Pseudomonas putida PP_4814 – ATP-dependent protease La domain protein

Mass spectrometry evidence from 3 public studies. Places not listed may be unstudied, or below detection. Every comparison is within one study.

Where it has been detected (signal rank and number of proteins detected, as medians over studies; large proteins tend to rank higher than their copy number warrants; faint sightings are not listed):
* cultured cells: rank 2000 of 3200 (2 studies, 1600 to 2500)

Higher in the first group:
* 48 h vs 8 h in tubes [Pseudomonas putida KT2440 engineered strain 2595]: 1.8× (n=3)

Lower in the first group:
* 50 uM PQQ vs DMSO, start-phase culture [Pseudomonas putida KT2440 cells]: 2.2× (n=4)